# Plasma metabolites of unstressed mdx versus wild-type mice (Mus musculus)

The mdx mouse has a nonsense mutation in the dystrophin gene and serves as a model of Duchenne muscular dystrophy, in which muscle fibres repeatedly degenerate and regenerate. EDTA plasma was taken by cardiac puncture from unstressed adult males and measured with a targeted negative-mode LC-MS panel of stress-related metabolites.

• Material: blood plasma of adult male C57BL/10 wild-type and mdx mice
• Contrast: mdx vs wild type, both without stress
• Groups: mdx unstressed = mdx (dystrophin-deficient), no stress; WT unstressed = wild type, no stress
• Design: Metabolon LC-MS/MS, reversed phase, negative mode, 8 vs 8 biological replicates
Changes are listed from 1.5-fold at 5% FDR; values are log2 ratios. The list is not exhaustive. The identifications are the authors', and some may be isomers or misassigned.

Of 26 compounds tested, 5 were higher and 2 lower in “mdx unstressed” than in “WT unstressed”.

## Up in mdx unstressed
Anserine: +2.1, 8/8 agree; 4-Pyridoxic acid: +1.5, 7/8 agree; 2-Hydroxy-3-methylvaleric acid: +1.1, 8/8 agree; 3-Methylhistidine: +0.9, 8/8 agree; 2-Hydroxyisovaleric acid: +0.6, 8/8 agree.

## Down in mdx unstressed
Linoleic acid: -1.6, 8/8 agree; cAMP: -1.2, 7/8 agree.

Anserine, a histidine dipeptide stored in skeletal muscle, and 3-methylhistidine, released when actin and myosin are broken down, are both higher in mdx plasma. This fits ongoing loss of muscle. Linoleate and cAMP are lower.